## Chlorocebus sabaeus DOP1B DOP1 leucine zipper like protein B [A0A0D9R8I8]

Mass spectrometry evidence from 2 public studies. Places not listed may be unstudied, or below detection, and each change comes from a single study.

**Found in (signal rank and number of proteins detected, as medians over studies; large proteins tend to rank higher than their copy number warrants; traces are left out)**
- Vero E6 cells [#2300 of 4000 (1 study)]
- Vero E6 cells (Chlorocebus sabaeus with Severe acute respiratory syndrome coronavirus 2) [#2700 of 4300 (1 study)]
- COS-7 cells [#4000 of 7900 (1 study)]